## Extent of cell elongation protein 1 (ECE1), Candida albicans

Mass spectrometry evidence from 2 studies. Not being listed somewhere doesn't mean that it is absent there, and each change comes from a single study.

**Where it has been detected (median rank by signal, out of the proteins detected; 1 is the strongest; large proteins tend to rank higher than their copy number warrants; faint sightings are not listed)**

cultured cells	rank 510 of 3300 (1 study)
bone marrow-derived macrophages (Mus musculus with Candida albicans)	rank 1600 of 9300 (1 study)

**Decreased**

YNB-NAG vs YNB minimal medium [Candida albicans SC5314 cells]: 2.8x (n=4)
Spider medium vs YNB minimal medium [Candida albicans SC5314 cells]: 3.2x (n=4)